Ing1 Inhibitor of growth protein 1, Mus musculus

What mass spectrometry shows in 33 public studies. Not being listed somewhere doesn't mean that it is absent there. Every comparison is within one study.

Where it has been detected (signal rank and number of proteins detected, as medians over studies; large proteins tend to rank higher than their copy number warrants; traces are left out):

mast cells | no. 3200 of 6600 (1 study)
naive CD4+ T cells | no. 2700 of 4500 (1 study)
activated splenocytes | no. 3200 of 5000 (1 study)
Th17 cells | no. 3800 of 6000 (1 study)
spinal cord stem cell cultures | no. 4300 of 7700 (1 study)
Th2 cells | no. 4200 of 7200 (1 study)
colon epithelium (Mus musculus with Citrobacter rodentium) | no. 4000 of 6300 (1 study)
splenic red pulp macrophages | no. 4200 of 6400 (1 study)
embryonic stem cells | no. 4400 of 7000 (2 studies, 4000 to 4700)
CD8+ T cells | no. 4300 of 6800 (2 studies, 3900 to 4700)
CD4+ T cells | no. 4600 of 7400 (2 studies, 3900 to 5300)
hematopoietic progenitor cells | no. 4300 of 6600 (1 study)
pancreatic cancer cells | no. 4500 of 7100 (1 study)
B cells | no. 4200 of 6000 (1 study)
retina | no. 4200 of 6100 (2 studies, 3100 to 5400)
bone marrow inflammatory monocytes | no. 4500 of 6700 (1 study)
blood progenitor cells | no. 5100 of 8300 (1 study)
lymph node T cells | no. 4700 of 7000 (1 study)
lung fibroblasts | no. 4700 of 7100 (1 study)
T cells | no. 5100 of 7400 (1 study)
cortical neurons | no. 5600 of 8600 (1 study)
somites | no. 5400 of 7800 (1 study)

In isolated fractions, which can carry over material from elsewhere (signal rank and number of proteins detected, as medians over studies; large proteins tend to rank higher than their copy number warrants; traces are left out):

embryonic stem cells, nucleus | no. 1500 of 6700 (1 study)

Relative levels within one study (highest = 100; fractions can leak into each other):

microglia 100, BV-2 cells 4
fractions of neural stem cells: nucleus 100, whole 37, cytosol 23

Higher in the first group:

4 weeks vs 1 week of age [spleen of C57BL/6J mice]: 2× (n=10)

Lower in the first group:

LPS + IL-4 stimulation vs naive [primary B cells from mouse lymph nodes, activated in culture]: 3.5× (n=3)
activated vs naive [primary B cells from mouse lymph nodes]: 3.1× (n=3)
LPS and IL-4 (24 h) vs naive [CD19+ B cells sorted from lymph nodes of adult C57BL/6 mice]: 1.7× (n=3)
anti-IgM (40 h) vs naive [B cells purified from lymph nodes of adult C57BL/6 mice]: 4.1× (n=3)
anti-IgM + anti-CD40 (40 h) vs naive [B cells purified from lymph nodes of adult C57BL/6 mice]: 3.2× (n=3)
anti-IgM + anti-CD40 + IL-4 (40 h) vs naive [B cells purified from lymph nodes of adult C57BL/6 mice]: 2.7× (n=3)
Compound 27 Elovl1 inhibitor (7 days) vs vehicle [membrane fraction of bone marrow cells from INR leukemic mice co-cultured with bone marrow endothelial cells]: 1.5× (n=3)
4 weeks vs 1 week of age [brain of C57BL/6J mice]: 2× (n=9)
CD3/CD28 activation for 24 h vs non-stimulated, empty vector [primary CD4+ T cells from mice transduced with an empty vector]: 1.6× (n=4)
CD3/CD28 activation for 48 h vs non-stimulated, empty vector [primary CD4+ T cells from mice transduced with an empty vector]: 2.7× (n=4)
CD3/CD28 stimulation for 48 h vs not stimulated, Foxk1 knockout [CD8+ T cells from wild-type mice]: 2.4× (n=4)
Elp3 knockout vs control, both with 50 nM rapamycin [mouse EPP2 pancreatic cancer cells with doxycycline-induced Cas9]: 1.5× (n=5)
IgE, IL-4 and IL-33 vs untreated [cultured primary mouse mast cells]: 1.7× (n=4)

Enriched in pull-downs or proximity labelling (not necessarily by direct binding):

TET1 pull-down from wild-type cells vs Tet1 knockout cells [anti-TET1 ChIP-MS pull-downs from mouse embryonic stem cells grown in serum plus LIF]: quantified only in wild type (n=3)

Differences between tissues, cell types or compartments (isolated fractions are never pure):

nucleus vs whole cell input [mouse neural stem cells]: 2.6× higher (n=4)
nucleus vs cytosol [mouse neural stem cells]: 4.3× higher (n=4)